## adenine phosphoribosyltransferase (LOC_Os12g39860), Oryza sativa

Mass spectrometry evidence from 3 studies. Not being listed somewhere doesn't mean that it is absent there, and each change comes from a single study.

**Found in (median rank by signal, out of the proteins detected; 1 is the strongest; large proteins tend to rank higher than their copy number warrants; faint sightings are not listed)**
shoot (Oryza sativa with Rhizoctonia solani) | #1100 of 4300 (1 study)
shoot | #1100 of 4300 (1 study)
leaf (Oryza sativa with Magnaporthe oryzae) | #1000 of 2300 (1 study)
anther | #1000 of 1700 (1 study)